Title: PF3D7_1337300 (Exoribonuclease, putative) in Plasmodium falciparum [A0A5K1K8K9]

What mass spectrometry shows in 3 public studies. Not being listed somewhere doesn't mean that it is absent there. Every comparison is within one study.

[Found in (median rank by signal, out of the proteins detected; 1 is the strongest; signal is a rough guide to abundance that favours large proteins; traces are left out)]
* cultured cells — rank 1500 of 3800 (2 studies, 1400 to 1600)
* asexual blood stage (Plasmodium falciparum with Homo sapiens) — rank 2000 of 5900 (1 study)
* gametocytes — rank 2300 of 4300 (1 study)